Saccharomyces cerevisiae SEI1 (Seipin)

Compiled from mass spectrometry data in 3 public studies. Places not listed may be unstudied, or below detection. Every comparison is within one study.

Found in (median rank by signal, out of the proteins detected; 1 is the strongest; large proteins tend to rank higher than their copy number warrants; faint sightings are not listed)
  cultured cells: no. 2200 of 3900 (1 study)

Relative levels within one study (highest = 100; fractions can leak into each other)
  fractions of cultured cells: ER membranes, Rtn1 immunoisolation 100, carbonate-washed membranes 22, crude membranes 8, whole 4

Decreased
  37 °C vs 23 °C in wild type [mitochondria isolated from Saccharomyces cerevisiae YPH499 cells]: 2.1× (n=4)